## Escherichia coli nudK GDP-mannose pyrophosphatase

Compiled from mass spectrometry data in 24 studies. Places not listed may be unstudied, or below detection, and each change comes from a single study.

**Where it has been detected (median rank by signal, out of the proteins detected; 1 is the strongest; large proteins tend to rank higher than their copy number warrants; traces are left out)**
cultured cells: no. 950 of 2000 (16 studies, middle half 590 to 1400)
biofilm: no. 1300 of 2400 (1 study)
cultured cells (Escherichia coli with Escherichia virus T7): no. 1500 of 2700 (1 study)
cultured cells (Escherichia coli with Escherichia phage hildybeyeler): no. 1600 of 2400 (1 study)

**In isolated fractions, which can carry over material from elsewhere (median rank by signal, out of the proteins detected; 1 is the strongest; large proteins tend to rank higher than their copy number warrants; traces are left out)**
cultured cells, soluble high molecular weight fraction: no. 380 of 1800 (1 study)

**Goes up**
exponential phase vs lag phase — Escherichia coli K-12 DH5α cells grown in M9LB medium — 1.3x (n=3)

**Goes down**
editing-deficient IleRS vs wild-type IleRS, both with clpB deletion and valine added — Escherichia coli K-12 cells — 2.2x (n=4)
editing-deficient IleRS vs wild-type IleRS, both with clpB deletion and norvaline added — Escherichia coli K-12 cells — 1.7x (n=4)
valine added vs no addition, editing-deficient IleRS with clpB deletion — Escherichia coli K-12 cells — 1.5x (n=4)
sdsR deletion vs wild type — Escherichia coli K-12 MG1655 cells grown in Gutnick minimal medium and nitrogen-starved for 24 h — 1.5x (n=3)
Resc4 expression vs natural metC expression — soluble fraction of E. coli delta metC cells grown in minimal medium to stationary phase — 1.9x (n=3)